## Arabidopsis thaliana FKBP42 Peptidyl-prolyl cis-trans isomerase FKBP42

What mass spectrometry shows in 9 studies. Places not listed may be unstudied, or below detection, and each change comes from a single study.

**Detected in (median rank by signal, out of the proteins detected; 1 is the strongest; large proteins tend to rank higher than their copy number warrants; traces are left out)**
• seedling | no. 2800 of 4900 (3 studies, 2400 to 3000)
• root | no. 4200 of 7600 (3 studies, 3800 to 4800)

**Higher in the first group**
• whole Arabidopsis thaliana plants | var1-1 mutant vs wild type, under cold stress at 12 °C | 2.1x (n=3)
• Arabidopsis thaliana plants | nitrogen starvation vs control with nitrogen, in atg7 knockout | 2.4x (n=4)

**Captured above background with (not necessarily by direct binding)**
• streptavidin pull-downs from roots of Arabidopsis thaliana seedlings fed biotin | CASP1-TurboID vs cytosolic TurboID | 10x (n=3)
• streptavidin pull-downs from roots of Arabidopsis thaliana seedlings fed biotin | CASP1-TurboID vs plasma membrane TurboID (SYP122) | 9.2x (n=3)